snr-6 Probable small nuclear ribonucleoprotein E, Caenorhabditis elegans [Q9XTU6]

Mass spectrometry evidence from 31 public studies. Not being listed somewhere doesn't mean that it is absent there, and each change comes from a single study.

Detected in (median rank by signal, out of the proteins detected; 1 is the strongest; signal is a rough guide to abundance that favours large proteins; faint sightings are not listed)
embryo | rank 420 of 1900 (1 study)
whole body | rank 770 of 5100 (9 studies, middle half 620 to 1000)
whole organism | rank 810 of 4500 (5 studies, 380 to 2400)
gonad | rank 660 of 2500 (1 study)
L4 larva | rank 1000 of 3800 (2 studies, 900 to 1100)
adult worm | rank 810 of 2100 (1 study)
larva | rank 1000 of 3300 (1 study)
dauer larva | rank 1000 of 3100 (1 study)
whole animal | rank 1700 of 4700 (4 studies, 1000 to 2400)
gravid adult | rank 1600 of 3400 (1 study)
intestine | rank 1400 of 2100 (1 study)
young adult | rank 3000 of 5200 (2 studies, 2300 to 3600)

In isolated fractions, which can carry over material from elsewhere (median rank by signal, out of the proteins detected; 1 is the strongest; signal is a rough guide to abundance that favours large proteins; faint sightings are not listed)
L4 larva, mitochondria | rank 800 of 5900 (1 study)
whole-animal lysate, soluble fraction | rank 890 of 4000 (1 study)

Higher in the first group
adult day 10 vs adult day 1, in single whole adult Caenorhabditis elegans worms: 1.6× (n=10)
day 6 vs day 0, wild type, in insoluble protein aggregates from Caenorhabditis elegans: 2.1× (n=3)
added Sip1 vs no added chaperone, in insoluble fraction of lysate from non-synchronized hsp-17 deletion Caenorhabditis elegans heated at 37 °C: 2.9× (n=4)
day 5 vs day 1 of adulthood, wild type, in whole adult C. elegans worms: 2.3× (n=4)
daf-2(e1370) vs wild type, both at day 15 of adulthood, in whole adult C. elegans worms: 1.8× (n=4)

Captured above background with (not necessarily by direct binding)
unmodified C RNA bait vs beads only, in streptavidin bead pull-downs from gravid adult Caenorhabditis elegans lysate: 24× (n=3)
GFP-SNA-1 anti-GFP pull-down vs control beads, in immunoprecipitates from embryonic extract of Caenorhabditis elegans expressing GFP-tagged SNA-1: quantified only in SNA-1 pull-down (n=3)
SNA-2::GFP pull-down vs control beads, in anti-GFP pull-downs from embryo extracts of C. elegans expressing SNA-2::GFP: quantified only in SNA-2 GFP IP (n=4)
SNA-2::GFP pull-down vs control beads, DMSO-treated embryos, in anti-GFP pull-downs from embryo extracts of C. elegans expressing SNA-2::GFP and auxin-degron-tagged SNA-3: quantified only in DMSO GFP IP (n=3)
SNA-2::GFP pull-down vs control beads, 5-Ph-IAA-AM-treated embryos, in anti-GFP pull-downs from embryo extracts of C. elegans expressing SNA-2::GFP and auxin-degron-tagged SNA-3: quantified only in auxin GFP IP (n=3)
SUT-1::GFP pull-down vs control beads, RNase-treated extract, in anti-GFP pull-downs from RNase-treated embryo extracts of C. elegans expressing SUT-1::GFP: quantified only in SUT-1 GFP IP (n=3)
GFP-CMTR-1 pull-down vs control beads, in anti-GFP nanobody pull-downs from embryo extracts of C. elegans expressing GFP-3xFLAG-CMTR-1: quantified only in GFP-CMTR-1 IP (n=4)

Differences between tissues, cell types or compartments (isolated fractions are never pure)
gonad vs intestine, single-worm tissue, in Caenorhabditis elegans: 5.3× higher (n=6)
gonad vs intestine, tissue pooled from five worms, in Caenorhabditis elegans: 4.4× higher (n=4)
gonad vs intestine, in Caenorhabditis elegans: 3.7× higher (n=3)